F1MKS3 (Uncharacterized protein) in Bos taurus

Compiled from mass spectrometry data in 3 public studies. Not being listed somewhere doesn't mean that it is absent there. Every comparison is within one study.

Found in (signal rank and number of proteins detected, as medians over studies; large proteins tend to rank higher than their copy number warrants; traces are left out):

• testis: #51 of 4400 (1 study)
• anterior pituitary: #820 of 3800 (1 study)

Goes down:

• culture medium of knee articular cartilage explants from 1-2-week-old calves; mechanical injury vs uninjured: 2-fold (n=3)